## CD46 – Membrane cofactor protein in Macaca mulatta

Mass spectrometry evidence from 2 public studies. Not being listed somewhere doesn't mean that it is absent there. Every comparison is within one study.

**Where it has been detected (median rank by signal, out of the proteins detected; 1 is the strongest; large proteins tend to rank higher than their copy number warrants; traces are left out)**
- spleen | no. 1500 of 6400 (1 study)
- stomach | no. 2200 of 6600 (1 study)
- liver | no. 2100 of 4900 (1 study)
- thymus | no. 2800 of 6800 (1 study)
- superior temporal gyrus | no. 4000 of 6000 (1 study)

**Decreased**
- albumin-depleted amniotic fluid from pregnant rhesus macaques | gestation day 110 vs day 85 | 1.5-fold (n=7)
- albumin-depleted amniotic fluid from pregnant rhesus macaques | gestation day 135 vs day 85 | 1.4-fold (n=7)